Trypanosoma cruzi Tetratricopeptide repeat protein (C4B63_58g144)

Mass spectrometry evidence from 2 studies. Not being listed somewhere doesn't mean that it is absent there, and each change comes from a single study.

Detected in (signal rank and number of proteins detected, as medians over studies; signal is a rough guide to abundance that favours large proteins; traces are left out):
trypomastigotes | #1500 of 2300 (1 study)
cultured cells | #1800 of 3200 (1 study)

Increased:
Trypanosoma cruzi Sylvio X10 metacyclic trypomastigotes purified from culture vs Trypanosoma cruzi Sylvio X10 epimastigotes from axenic culture; metacyclic trypomastigotes vs epimastigotes: 2-fold (n=4)